Title: Protein content of untagged mouse embryonic stem cells treated with DMSO (rows 1–367 of 4779)

These are unmodified parental mouse embryonic stem cells grown in serum-free 2i/LIF medium. They serve as the untagged reference for lines in which pluripotency transcription factors were fused to an FKBP(F36V) degron. The cells were exposed to the DMSO vehicle for 30 minutes, then lysed whole and analysed by label-free mass spectrometry.

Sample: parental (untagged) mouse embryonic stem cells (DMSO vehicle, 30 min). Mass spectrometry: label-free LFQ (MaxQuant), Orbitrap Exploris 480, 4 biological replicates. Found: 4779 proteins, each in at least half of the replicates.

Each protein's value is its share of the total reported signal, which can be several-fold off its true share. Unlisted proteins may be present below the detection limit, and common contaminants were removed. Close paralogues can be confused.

Histone H2B type 1-F/J/L (H2bc7/Hist1h2bp/H2bc3/…) [P10853]: 1.6%; Asparagine synthetase [glutamine-hydrolyzing] (Asns) [Q61024]: 1.3%; Histone H4 (H4c1) [P62806]: 1.1%; Histone H2AX (H2ax) [P27661]: 1.1%; Elongation factor 1-alpha 1 (Eef1a1/Eef1a2) [P10126]: 1%; Glyceraldehyde-3-phosphate dehydrogenase (Gapdh) [P16858]: 0.97%; Histone H2A type 1-P (Hist1h2ap/Hist1h2ao/Hist1h2an/…) [C0HKE9]: 0.83%; Histone H3.2 (H3c2/H3c1) [P84228]: 0.81%; Actin, cytoplasmic 2 (Actg1/Actb) [P63260]: 0.76%; Heat shock protein HSP 90-alpha (Hsp90aa1) [P07901]: 0.64%; Heat shock cognate 71 kDa protein (Hspa8) [P63017]: 0.62%; Heat shock protein HSP 90-beta (Hsp90ab1) [P11499]: 0.54%; Histone H1.2 (H1-2) [P15864]: 0.53%; Nucleophosmin (Npm1) [Q61937]: 0.5%; Multifunctional methyltransferase subunit TRM112-like protein (Trmt112) [Q9DCG9]: 0.47%, found in 3 of 4; Tubulin alpha-1B chain (Tuba1b) [P05213]: 0.46%; 14-3-3 protein epsilon (Ywhae) [P62259]: 0.45%; Tubulin beta-4B chain (Tubb4b/Tubb4a) [P68372]: 0.45%; Fructose-bisphosphate aldolase A (Aldoa) [P05064]: 0.44%; Alpha-enolase (Eno1) [P17182]: 0.42%.
Microtubule-associated protein 4 (Map4) [P27546]: 0.38%; Prothymosin alpha (Ptma) [P26350]: 0.37%; Pyruvate kinase PKM (Pkm) [P52480]: 0.34%; Ubiquitin-ribosomal protein eS31 fusion protein (Rps27a) [P62983]: 0.33%; Histone H2A type 2-C (H2ac20/Hist2h2aa1) [Q64523]: 0.33%; Peroxiredoxin-1 (Prdx1) [P35700]: 0.33%; Large ribosomal subunit protein eL13 (Rpl13) [P47963]: 0.32%; Small ribosomal subunit protein eS4 (Rps4x) [P62702]: 0.32%; Large ribosomal subunit protein uL18 (Rpl5) [P47962]: 0.31%; Peptidyl-prolyl cis-trans isomerase A (Ppia) [P17742]: 0.31%; Elongation factor 2 (Eef2) [P58252]: 0.3%; Translationally-controlled tumor protein (Tpt1) [P63028]: 0.29%; Large ribosomal subunit protein eL19 (Rpl19) [P84099]: 0.29%; Nucleoside diphosphate kinase A (Nme1) [P15532]: 0.29%; Creatine kinase B-type (Ckb) [Q04447]: 0.29%; Nucleolin (Ncl) [P09405]: 0.28%; Small ribosomal subunit protein uS5 (Rps2) [P25444]: 0.28%; Protein SET (Set) [Q9EQU5]: 0.28%; Eukaryotic initiation factor 4A-I (Eif4a1) [P60843]: 0.27%; Small ribosomal subunit protein uS2 (Rpsa) [P14206]: 0.27%.
Small ribosomal subunit protein eS19 (Rps19) [Q9CZX8]: 0.27%; Large ribosomal subunit protein uL30 (Rpl7) [P14148]: 0.27%; Large ribosomal subunit protein P2 (Rplp2) [P99027]: 0.27%; Superoxide dismutase [Cu-Zn] (Sod1) [P08228]: 0.26%; Large ribosomal subunit protein eL27 (Rpl27) [P61358]: 0.25%; Small ribosomal subunit protein uS13 (Rps18) [P62270]: 0.25%; Small ribosomal subunit protein uS4 (Rps9) [Q6ZWN5]: 0.25%; Eukaryotic translation initiation factor 5A-1 (Eif5a) [P63242]: 0.24%; Thioredoxin (Txn) [P10639]: 0.24%; GTP-binding nuclear protein Ran (Ran) [P62827]: 0.24%; Small ribosomal subunit protein eS26 (Rps26) [P62855]: 0.24%; Small ribosomal subunit protein eS28 (Rps28) [P62858]: 0.24%; Small ribosomal subunit protein eS1 (Rps3a) [P97351]: 0.24%; Heterogeneous nuclear ribonucleoprotein A3 (Hnrnpa3) [Q8BG05]: 0.23%; NPC intracellular cholesterol transporter 2 (Npc2) [Q9Z0J0]: 0.23%; Phosphoglycerate kinase 1 (Pgk1) [P09411]: 0.23%; Transcription intermediary factor 1-beta (Trim28) [Q62318]: 0.23%; Large ribosomal subunit protein eL32 (Rpl32) [P62911]: 0.23%; Large ribosomal subunit protein uL11 (Rpl12) [P35979]: 0.22%; SERPINE1 mRNA-binding protein 1 (Serbp1) [Q9CY58]: 0.22%.
Phosphoglycerate mutase 1 (Pgam1) [Q9DBJ1]: 0.22%; Large ribosomal subunit protein uL23 (Rpl23a) [P62751]: 0.22%; Heterogeneous nuclear ribonucleoprotein A1 (Hnrnpa1) [P49312]: 0.22%; Small ribosomal subunit protein uS3 (Rps3) [P62908]: 0.22%; Small ribosomal subunit protein uS9 (Rps16) [P14131]: 0.22%; Large ribosomal subunit protein uL1 (Rpl10a) [P53026]: 0.22%; Large ribosomal subunit protein uL13 (Rpl13a) [P19253]: 0.21%; L-lactate dehydrogenase A chain (Ldha) [P06151]: 0.21%; Heterogeneous nuclear ribonucleoproteins A2/B1 (Hnrnpa2b1) [O88569]: 0.21%; Large ribosomal subunit protein eL18 (Rpl18) [P35980]: 0.21%; 14-3-3 protein zeta/delta (Ywhaz) [P63101]: 0.21%; Large ribosomal subunit protein eL6 (Rpl6) [P47911]: 0.21%; Large ribosomal subunit protein eL31 (Rpl31) [P62900]: 0.21%; Large ribosomal subunit protein eL21 (Rpl21) [O09167]: 0.21%; Large ribosomal subunit protein uL29 (Rpl35) [Q6ZWV7]: 0.2%; High mobility group protein HMG-I/HMG-Y (Hmga1) [P17095]: 0.2%; Transcriptional repressor p66 alpha (Gatad2a) [Q8CHY6]: 0.2%; Small ribosomal subunit protein uS8 (Rps15a) [P62245]: 0.2%; T-complex protein 1 subunit zeta (Cct6a) [P80317]: 0.2%; Small ribosomal subunit protein eS17 (Rps17) [P63276]: 0.19%.
Large ribosomal subunit protein eL24 (Rpl24) [Q8BP67]: 0.19%; Sister chromatid cohesion protein PDS5 homolog A (Pds5a) [Q6A026]: 0.19%; Large ribosomal subunit protein uL3 (Rpl3) [P27659]: 0.19%; Histone H1.1 (H1-1) [P43275]: 0.19%; Small ribosomal subunit protein eS8 (Rps8) [P62242]: 0.19%; Large ribosomal subunit protein eL33 (Rpl35a) [O55142]: 0.19%; Large ribosomal subunit protein uL2 (Rpl8) [P62918]: 0.19%; Elongation factor 1-gamma (Eef1g) [Q9D8N0]: 0.19%; Large ribosomal subunit protein eL20 (Rpl18a) [P62717]: 0.19%; Histone H1.3 (H1-3) [P43277]: 0.19%; ADP/ATP translocase 2 (Slc25a5) [P51881]: 0.19%; Small ribosomal subunit protein uS10 (Rps20) [P60867]: 0.18%; Small ribosomal subunit protein eS6 (Rps6) [P62754]: 0.18%; Nucleoside diphosphate kinase B (Nme2) [Q01768]: 0.18%; Septin-1 (Septin1) [P42209]: 0.18%; Large ribosomal subunit protein uL24 (Rpl26) [P61255]: 0.18%; Large ribosomal subunit protein eL8 (Rpl7a) [P12970]: 0.18%; Cofilin-1 (Cfl1) [P18760]: 0.18%; Small ribosomal subunit protein eS10 (Rps10) [P63325]: 0.18%; Large ribosomal subunit protein uL22 (Rpl17) [Q9CPR4]: 0.18%.
ATP synthase F(1) complex catalytic subunit beta, mitochondrial (Atp5f1b) [P56480]: 0.18%; Large ribosomal subunit protein eL15 (Rpl15) [Q9CZM2]: 0.17%; 60 kDa heat shock protein, mitochondrial (Hspd1) [P63038]: 0.17%; Tubulin beta-5 chain (Tubb5) [P99024]: 0.17%; High mobility group protein B1 (Hmgb1) [P63158]: 0.17%; Large ribosomal subunit protein eL28 (Rpl28) [P41105]: 0.17%; Small ribosomal subunit protein uS15 (Rps13) [P62301]: 0.17%; Large ribosomal subunit protein eL22 (Rpl22) [P67984]: 0.17%; Large ribosomal subunit protein uL16 (Rpl10) [Q6ZWV3]: 0.17%; Heterogeneous nuclear ribonucleoproteins C1/C2 (Hnrnpc) [Q9Z204]: 0.17%; ATP synthase F(1) complex subunit alpha, mitochondrial (Atp5f1a) [Q03265]: 0.17%; Histone H1.5 (H1-5) [P43276]: 0.17%; Small ribosomal subunit protein uS11 (Rps14) [P62264]: 0.17%; Small ribosomal subunit protein eS25 (Rps25) [P62852]: 0.16%; Large ribosomal subunit protein uL4 (Rpl4) [Q9D8E6]: 0.16%; Acidic leucine-rich nuclear phosphoprotein 32 family member A (Anp32a) [O35381]: 0.16%; Heterogeneous nuclear ribonucleoprotein K (Hnrnpk) [P61979]: 0.16%; Heterogeneous nuclear ribonucleoprotein F (Hnrnpf) [Q9Z2X1]: 0.16%; T-complex protein 1 subunit theta (Cct8) [P42932]: 0.16%; Small ribosomal subunit protein eS7 (Rps7) [P62082]: 0.16%.
Large ribosomal subunit protein eL29 (Rpl29) [P47915]: 0.16%; Small ribosomal subunit protein RACK1 (Rack1) [P68040]: 0.16%; Large ribosomal subunit protein uL5 (Rpl11) [Q9CXW4]: 0.16%; Heterogeneous nuclear ribonucleoprotein U (Hnrnpu) [Q8VEK3]: 0.16%; Small ribosomal subunit protein uS19 (Rps15) [P62843]: 0.16%; Large ribosomal subunit protein eL34 (Rpl34) [Q9D1R9]: 0.15%; Actin, alpha cardiac muscle 1 (Actc1/Acta1/Actg2/…) [P68033]: 0.15%; Large ribosomal subunit protein eL30 (Rpl30) [P62889]: 0.15%; Small ribosomal subunit protein uS12 (Rps23) [P62267]: 0.15%; 10 kDa heat shock protein, mitochondrial (Hspe1) [Q64433]: 0.15%; Large ribosomal subunit protein eL42 (Rpl36a) [P83882]: 0.15%; Profilin-1 (Pfn1) [P62962]: 0.15%; Histone H2A.V (H2az2/H2az1) [Q3THW5]: 0.15%; High mobility group protein B2 (Hmgb2) [P30681]: 0.15%; Proteasome subunit alpha type-2 (Psma2) [P49722]: 0.15%; Stress-70 protein, mitochondrial (Hspa9) [P38647]: 0.15%; Small ribosomal subunit protein eS21 (Rps21) [Q9CQR2]: 0.15%; Elongation factor 1-delta (Eef1d) [P57776]: 0.15%; Adenosylhomocysteinase (Ahcy) [P50247]: 0.15%; Large ribosomal subunit protein eL14 (Rpl14) [Q9CR57]: 0.14%.
Endoplasmic reticulum chaperone BiP (Hspa5) [P20029]: 0.14%; 14-3-3 protein gamma (Ywhag) [P61982]: 0.14%; Small ribosomal subunit protein uS17 (Rps11) [P62281]: 0.14%; Tropomyosin alpha-3 chain (Tpm3) [P21107]: 0.14%; Glutathione S-transferase A4 (Gsta4) [P24472]: 0.14%; Vimentin (Vim) [P20152]: 0.14%; Small ribosomal subunit protein eS27 (Rps27) [Q6ZWU9]: 0.14%; Large ribosomal subunit protein uL14 (Rpl23) [P62830]: 0.14%; Large ribosomal subunit protein uL15 (Rpl27a) [P14115]: 0.14%; Proliferation-associated protein 2G4 (Pa2g4) [P50580]: 0.14%; Small ribosomal subunit protein uS7 (Rps5) [P97461]: 0.14%; Peptidyl-prolyl cis-trans isomerase FKBP3 (Fkbp3) [Q62446]: 0.13%; Myb-binding protein 1A (Mybbp1a) [Q7TPV4]: 0.13%; Probable ATP-dependent RNA helicase DDX5 (Ddx5) [Q61656]: 0.13%; Heterogeneous nuclear ribonucleoprotein A/B (Hnrnpab) [Q99020]: 0.13%; Peroxiredoxin-4 (Prdx4) [O08807]: 0.13%; L-lactate dehydrogenase B chain (Ldhb) [P16125]: 0.13%; Dystonin (Dst) [Q91ZU6]: 0.13%; Triosephosphate isomerase (Tpi1) [P17751]: 0.13%; Large ribosomal subunit protein uL10 (Rplp0) [P14869]: 0.13%.
Endoplasmin (Hsp90b1) [P08113]: 0.13%; Serine/arginine-rich splicing factor 2 (Srsf2) [Q62093]: 0.12%; Calreticulin (Calr) [P14211]: 0.12%; Small ubiquitin-related modifier 2 (Sumo2) [P61957]: 0.12%; Talin-2 (Tln2) [Q71LX4]: 0.12%; Heterogeneous nuclear ribonucleoprotein D0 (Hnrnpd) [Q60668]: 0.12%; Y-box-binding protein 1 (Ybx1) [P62960]: 0.12%; Heterogeneous nuclear ribonucleoprotein M (Hnrnpm) [Q9D0E1]: 0.12%; Leucine-rich repeat-containing protein 40 (Lrrc40) [Q9CRC8]: 0.12%; Small ribosomal subunit protein eS12 (Rps12) [P63323]: 0.12%; T-complex protein 1 subunit beta (Cct2) [P80314]: 0.12%; Small ribosomal subunit protein uS14 (Rps29) [P62274]: 0.12%; Nascent polypeptide-associated complex subunit alpha, muscle-specific form (Naca) [P70670]: 0.12%; L-threonine 3-dehydrogenase, mitochondrial (Tdh) [Q8K3F7]: 0.12%; T-complex protein 1 subunit eta (Cct7) [P80313]: 0.12%; Peptidyl-prolyl cis-trans isomerase FKBP4 (Fkbp4) [P30416]: 0.12%; Transketolase (Tkt) [P40142]: 0.12%; RNA-binding protein FUS (Fus) [P56959]: 0.12%; Polypyrimidine tract-binding protein 3 (Ptbp3) [Q8BHD7]: 0.12%; Large ribosomal subunit protein eL36 (Rpl36) [P47964]: 0.12%.
Ran-specific GTPase-activating protein (Ranbp1) [P34022]: 0.12%; Lamin-B1 (Lmnb1) [P14733]: 0.11%; Protein RCC2 (Rcc2) [Q8BK67]: 0.11%; 14-3-3 protein theta (Ywhaq) [P68254]: 0.11%; Protein disulfide-isomerase A3 (Pdia3) [P27773]: 0.11%; Parkinson disease protein 7 homolog (Park7) [Q99LX0]: 0.11%; Proliferating cell nuclear antigen (Pcna) [P17918]: 0.1%; Heat shock 70 kDa protein 4 (Hspa4) [Q61316]: 0.1%; T-complex protein 1 subunit alpha (Tcp1) [P11983]: 0.1%; Importin subunit beta-1 (Kpnb1) [P70168]: 0.1%; T-complex protein 1 subunit delta (Cct4) [P80315]: 0.1%; Poly(rC)-binding protein 2 (Pcbp2) [Q61990]: 0.1%; Polyadenylate-binding protein 1 (Pabpc1) [P29341]: 0.1%; Elongation factor 1-beta (Eef1b) [O70251]: 0.1%; Nuclear autoantigenic sperm protein (Nasp) [Q99MD9]: 0.1%; T-complex protein 1 subunit epsilon (Cct5) [P80316]: 0.1%; Alcohol dehydrogenase class-3 (Adh5) [P28474]: 0.1%; FAST kinase domain-containing protein 4 (Tbrg4) [Q91YM4]: 0.1%; Transaldolase (Taldo1) [Q93092]: 0.1%; Non-selective voltage-gated ion channel VDAC1 (Vdac1) [Q60932]: 0.1%.
Stress-induced-phosphoprotein 1 (Stip1) [Q60864]: 0.099%; Metallothionein-2 (Mt2) [P02798]: 0.098%; Large ribosomal subunit protein eL39 (Rpl39) [P62892]: 0.098%; Heat shock protein beta-1 (Hspb1) [P14602]: 0.097%; Cytosol aminopeptidase (Lap3) [Q9CPY7]: 0.097%; Rho GDP-dissociation inhibitor 1 (Arhgdia) [Q99PT1]: 0.096%; Protein disulfide-isomerase (P4hb) [P09103]: 0.095%; Transitional endoplasmic reticulum ATPase (Vcp) [Q01853]: 0.095%; Uridine phosphorylase 1 (Upp1) [P52624]: 0.095%; Alpha-actinin-4 (Actn4) [P57780]: 0.095%; ATP-dependent RNA helicase DDX3X (Ddx3x) [Q62167]: 0.095%; Eukaryotic translation initiation factor 2 subunit 2 (Eif2s2) [Q99L45]: 0.093%; Phosphoserine aminotransferase (Psat1) [Q99K85]: 0.093%; Serine/arginine-rich splicing factor 6 (Srsf6) [Q3TWW8]: 0.092%; Malate dehydrogenase, mitochondrial (Mdh2) [P08249]: 0.092%; Poly [ADP-ribose] polymerase 1 (Parp1) [P11103]: 0.092%; Phosphatidylethanolamine-binding protein 1 (Pebp1) [P70296]: 0.091%; Alpha-actinin-1 (Actn1) [Q7TPR4]: 0.091%; Fascin (Fscn1) [Q61553]: 0.091%; Heterogeneous nuclear ribonucleoprotein L (Hnrnpl) [Q8R081]: 0.09%.
14-3-3 protein sigma (Sfn) [O70456]: 0.089%; Poly(rC)-binding protein 1 (Pcbp1) [P60335]: 0.088%; Prostaglandin E synthase 3 (Ptges3) [Q9R0Q7]: 0.088%; Solute carrier family 25 member 3 (Slc25a3) [Q8VEM8]: 0.088%; Insulin-like growth factor 2 mRNA-binding protein 1 (Igf2bp1) [O88477]: 0.088%; Nucleosome assembly protein 1-like 4 (Nap1l4) [Q78ZA7]: 0.087%; Squalene synthase (Fdft1) [P53798]: 0.087%; Clathrin heavy chain 1 (Cltc) [Q68FD5]: 0.087%; Large ribosomal subunit protein eL43 (Rpl37a) [P61514]: 0.087%; THO complex subunit 4 (Alyref) [O08583]: 0.087%; Stathmin (Stmn1) [P54227]: 0.086%; Serine/threonine-protein phosphatase PP1-alpha catalytic subunit (Ppp1ca) [P62137]: 0.086%; Peroxiredoxin-2 (Prdx2) [Q61171]: 0.086%; Non-selective voltage-gated ion channel VDAC2 (Vdac2) [Q60930]: 0.085%; Tubulin beta-2B chain (Tubb2b) [Q9CWF2]: 0.085%; rRNA 2'-O-methyltransferase fibrillarin (Fbl) [P35550]: 0.085%; T-complex protein 1 subunit gamma (Cct3) [P80318]: 0.084%; Chromobox protein homolog 3 (Cbx3) [P23198]: 0.084%; 26S proteasome non-ATPase regulatory subunit 2 (Psmd2) [Q8VDM4]: 0.084%; Eukaryotic translation initiation factor 2 subunit 3, X-linked (Eif2s3x) [Q9Z0N1]: 0.084%.
Splicing factor, proline- and glutamine-rich (Sfpq) [Q8VIJ6]: 0.084%; Destrin (Dstn) [Q9R0P5]: 0.083%; Nucleolar protein 56 (Nop56) [Q9D6Z1]: 0.083%; Histone-binding protein RBBP4 (Rbbp4) [Q60972]: 0.083%; Glucose-6-phosphate isomerase (Gpi) [P06745]: 0.083%; GTPase ERas (Eras) [Q7TN89]: 0.082%; Rab GDP dissociation inhibitor beta (Gdi2) [Q61598]: 0.081%; Calnexin (Canx) [P35564]: 0.079%; Glycine--tRNA ligase (Gars1) [Q9CZD3]: 0.079%; Bifunctional phosphoribosylaminoimidazole carboxylase/phosphoribosylaminoimidazole succinocarboxamide synthetase (Paics) [Q9DCL9]: 0.079%; Small ribosomal subunit protein eS24 (Rps24) [P62849]: 0.078%; Large ribosomal subunit protein uL6 (Rpl9) [P51410]: 0.078%; Branched-chain-amino-acid aminotransferase, cytosolic (Bcat1) [P24288]: 0.078%; Malate dehydrogenase, cytoplasmic (Mdh1) [P14152]: 0.077%; Protein SGT1 homolog (Sugt1) [Q9CX34]: 0.077%; Plakophilin-4 (Pkp4) [Q68FH0]: 0.076%; Transformer-2 protein homolog beta (Tra2b) [P62996]: 0.076%; ATP-dependent RNA helicase DDX39A (Ddx39a) [Q8VDW0]: 0.076%; Aspartate--tRNA ligase, cytoplasmic (Dars1) [Q922B2]: 0.076%; DNA replication licensing factor MCM2 (Mcm2) [P97310]: 0.075%.
Proteasome subunit alpha type-5 (Psma5) [Q9Z2U1]: 0.075%; Prohibitin-2 (Phb2) [O35129]: 0.075%; Ras GTPase-activating protein-binding protein 1 (G3bp1) [P97855]: 0.074%; Eukaryotic translation initiation factor 4B (Eif4b) [Q8BGD9]: 0.074%; Activated RNA polymerase II transcriptional coactivator p15 (Sub1) [P11031]: 0.073%; Serine/arginine-rich splicing factor 7 (Srsf7) [Q8BL97]: 0.073%; Dynein light chain 1, cytoplasmic (Dynll1) [P63168]: 0.072%; Structural maintenance of chromosomes protein 4 (Smc4) [Q8CG47]: 0.072%; Eukaryotic translation initiation factor 3 subunit C (Eif3c) [Q8R1B4]: 0.072%; Small nuclear ribonucleoprotein Sm D2 (Snrpd2) [P62317]: 0.072%; Eukaryotic translation initiation factor 3 subunit H (Eif3h) [Q91WK2]: 0.071%; Inosine-5'-monophosphate dehydrogenase 2 (Impdh2) [P24547]: 0.071%; Calmodulin-3 (Calm3/Calm2/Calm1/…) [P0DP28]: 0.071%; Ras-related protein Rab-6A (Rab6a) [P35279]: 0.071%; Far upstream element-binding protein 2 (Khsrp) [Q3U0V1]: 0.07%; Eukaryotic translation initiation factor 2 subunit 1 (Eif2s1) [Q6ZWX6]: 0.07%; Ras GTPase-activating protein-binding protein 2 (G3bp2) [P97379]: 0.07%; 26S proteasome regulatory subunit 7 (Psmc2) [P46471]: 0.07%; Ubiquitin carboxyl-terminal hydrolase 7 (Usp7) [Q6A4J8]: 0.07%; S-phase kinase-associated protein 1 (Skp1) [Q9WTX5]: 0.069%.
Serine hydroxymethyltransferase, mitochondrial (Shmt2) [Q9CZN7]: 0.069%; Histone-binding protein RBBP7 (Rbbp7) [Q60973]: 0.069%; Macrophage migration inhibitory factor (Mif) [P34884]: 0.069%; ADP-ribosylation factor 1 (Arf1/Arf3) [P84078]: 0.069%; Adenosine 5'-monophosphoramidase HINT1 (Hint1) [P70349]: 0.069%; SUMO-activating enzyme subunit 2 (Uba2) [Q9Z1F9]: 0.069%; 14-3-3 protein beta/alpha (Ywhab) [Q9CQV8]: 0.068%; Nuclear migration protein nudC (Nudc) [O35685]: 0.068%; MARCKS-related protein (Marcksl1) [P28667]: 0.067%; TAR DNA-binding protein 43 (Tardbp) [Q921F2]: 0.067%; Heterogeneous nuclear ribonucleoprotein H (Hnrnph1) [O35737]: 0.067%; Calcyclin-binding protein (Cacybp) [Q9CXW3]: 0.067%; Exportin-2 (Cse1l) [Q9ERK4]: 0.067%; ATP synthase peripheral stalk subunit OSCP, mitochondrial (Atp5po) [Q9DB20]: 0.065%; Aspartate aminotransferase, cytoplasmic (Got1) [P05201]: 0.065%; ATP-dependent RNA helicase DDX3Y (Ddx3y) [Q62095]: 0.065%; DNA replication licensing factor MCM7 (Mcm7) [Q61881]: 0.064%; Argininosuccinate synthase (Ass1) [P16460]: 0.064%; Serine/threonine-protein phosphatase 2A 65 kDa regulatory subunit A alpha isoform (Ppp2r1a) [Q76MZ3]: 0.064%; Ubiquitin-like modifier-activating enzyme 1 (Uba1) [Q02053]: 0.064%.
C-1-tetrahydrofolate synthase, cytoplasmic (Mthfd1) [Q922D8]: 0.063%; Proteasome subunit beta type-1 (Psmb1) [O09061]: 0.063%; Disintegrin and metalloproteinase domain-containing protein 24 (Adam24) [Q9R160]: 0.063%, found in 3 of 4; Ezrin (Ezr) [P26040]: 0.063%; Guanine nucleotide-binding protein G(I)/G(S)/G(T) subunit beta-1 (Gnb1) [P62874]: 0.062%; Prohibitin 1 (Phb1) [P67778]: 0.062%; Matrin-3 (Matr3) [Q8K310]: 0.062%; Rab11 family-interacting protein 1 (Rab11fip1) [Q9D620]: 0.062%; Stathmin-2 (Stmn2) [P55821]: 0.062%, found in 3 of 4; DNA replication licensing factor MCM4 (Mcm4) [P49717]: 0.062%; Solute carrier family 2, facilitated glucose transporter member 3 (Slc2a3) [P32037]: 0.061%; Lactoylglutathione lyase (Glo1) [Q9CPU0]: 0.061%; Hepatoma-derived growth factor (Hdgf) [P51859]: 0.061%; Nuclear cap-binding protein subunit 1 (Ncbp1) [Q3UYV9]: 0.061%; E3 ubiquitin-protein ligase NEDD4 (Nedd4) [P46935]: 0.061%; ATP synthase F(1) complex subunit gamma, mitochondrial (Atp5f1c) [Q91VR2]: 0.061%; Eukaryotic translation initiation factor 3 subunit A (Eif3a) [P23116]: 0.06%; Delta(3,5)-Delta(2,4)-dienoyl-CoA isomerase, mitochondrial (Ech1) [O35459]: 0.06%; Aspartate aminotransferase, mitochondrial (Got2) [P05202]: 0.06%; ATP synthase F(1) complex subunit delta, mitochondrial (Atp5f1d) [Q9D3D9]: 0.059%.
Eukaryotic translation initiation factor 3 subunit I (Eif3i) [Q9QZD9]: 0.059%; Large ribosomal subunit protein eL37 (Rpl37) [Q9D823]: 0.059%; Fatty acid-binding protein, heart (Fabp3) [P11404]: 0.059%; ATP synthase peripheral stalk subunit d, mitochondrial (Atp5pd) [Q9DCX2]: 0.059%; Hsc70-interacting protein (St13) [Q99L47]: 0.059%; Importin-5 (Ipo5) [Q8BKC5]: 0.059%; ATP-citrate synthase (Acly) [Q91V92]: 0.058%; Cullin-4A (Cul4a) [Q3TCH7]: 0.058%; NHP2-like protein 1 (Snu13) [Q9D0T1]: 0.058%; Proteasome subunit alpha type-1 (Psma1) [Q9R1P4]: 0.058%; Enhancer of rudimentary homolog (Erh) [P84089]: 0.058%; Ubiquitin-conjugating enzyme E2 L3 (Ube2l3) [P68037]: 0.058%; Caprin-1 (Caprin1) [Q60865]: 0.058%; Proteasome subunit beta type-4 (Psmb4) [P99026]: 0.058%; Nucleolar RNA helicase 2 (Ddx21) [Q9JIK5]: 0.058%; DNA replication licensing factor MCM3 (Mcm3) [P25206]: 0.058%; Polypyrimidine tract-binding protein 1 (Ptbp1) [P17225]: 0.057%; LINE-1 retrotransposable element ORF1 protein (Lire1) [P11260]: 0.057%; Protein arginine N-methyltransferase 1 (Prmt1) [Q9JIF0]: 0.057%; Huntingtin-interacting protein K (Hypk) [Q9CR41]: 0.056%.
6-phosphogluconate dehydrogenase, decarboxylating (Pgd) [Q9DCD0]: 0.056%; DNA replication licensing factor MCM6 (Mcm6) [P97311]: 0.056%; S-adenosylmethionine synthase isoform type-2 (Mat2a) [Q3THS6]: 0.055%; RNA binding motif protein, X-linked-like-1 (Rbmxl1) [Q91VM5]: 0.055%; Alanine--tRNA ligase, cytoplasmic (Aars1) [Q8BGQ7]: 0.055%; Procollagen galactosyltransferase 1 (Colgalt1) [Q8K297]: 0.055%; Non-POU domain-containing octamer-binding protein (Nono) [Q99K48]: 0.054%; Isocitrate dehydrogenase [NADP] cytoplasmic (Idh1) [O88844]: 0.054%; Lysine-specific demethylase 3A (Kdm3a) [Q6PCM1]: 0.054%; Serine/arginine-rich splicing factor 3 (Srsf3) [P84104]: 0.053%; Perilipin-3 (Plin3) [Q9DBG5]: 0.053%; Ubiquitin-conjugating enzyme E2 D3 (Ube2d3) [P61079]: 0.053%; Small nuclear ribonucleoprotein Sm D3 (Snrpd3) [P62320]: 0.053%; Activator of 90 kDa heat shock protein ATPase homolog 1 (Ahsa1) [Q8BK64]: 0.053%; Small ubiquitin-related modifier 1 (Sumo1) [P63166]: 0.053%; D-dopachrome decarboxylase (Ddt) [O35215]: 0.053%; Serine/arginine-rich splicing factor 1 (Srsf1) [Q6PDM2]: 0.053%; Kynurenine--oxoglutarate transaminase 3 (Kyat3) [Q71RI9]: 0.052%, found in 3 of 4; Small nuclear ribonucleoprotein Sm D1 (Snrpd1) [P62315]: 0.052%; Elongation factor Tu, mitochondrial (Tufm) [Q8BFR5]: 0.052%.
RNA-binding protein 8A (Rbm8a) [Q9CWZ3]: 0.052%; Asparagine--tRNA ligase, cytoplasmic (Nars1) [Q8BP47]: 0.052%; RNA-binding protein FXR1 (Fxr1) [Q61584]: 0.052%; DNA repair nuclease/redox regulator APEX1 (Apex1) [P28352]: 0.052%; Dolichyl-diphosphooligosaccharide--protein glycosyltransferase subunit 1 (Rpn1) [Q91YQ5]: 0.052%; DNA mismatch repair protein Msh6 (Msh6) [P54276]: 0.052%; Peptidyl-prolyl cis-trans isomerase FKBP1A (Fkbp1a) [P26883]: 0.052%.

Core histones, glycolytic enzymes, heat shock proteins, tubulins and ribosomal proteins make up most of the top of the list, typical of proliferating stem cells. Asparagine synthetase ranks unusually high.